Uridine 5'-monophosphate

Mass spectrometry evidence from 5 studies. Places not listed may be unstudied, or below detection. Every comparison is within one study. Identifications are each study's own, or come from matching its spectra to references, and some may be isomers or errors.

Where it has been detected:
- whole larvae (Centroptilum triangulifer); 1 study
- cultured cells (Escherichia coli); 1 study
- BT-474 cells (Homo sapiens); 1 study
- bone marrow-derived macrophages (Mus musculus); 1 study
- cultured cells (Salmonella enterica); 1 study